## V-type proton ATPase catalytic subunit A (CTHT_0027860) in Chaetomium thermophilum

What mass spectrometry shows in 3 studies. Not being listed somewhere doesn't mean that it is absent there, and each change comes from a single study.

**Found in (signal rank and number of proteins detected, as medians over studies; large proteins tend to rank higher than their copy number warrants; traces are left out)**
mycelium [rank 110 of 3700 (1 study)]
cultured cells [rank 1200 of 5000 (1 study)]

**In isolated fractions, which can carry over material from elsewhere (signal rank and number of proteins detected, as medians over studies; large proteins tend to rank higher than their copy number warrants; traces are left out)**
cultured cells, high-molecular-weight SEC fractions [rank 240 of 3000 (1 study)]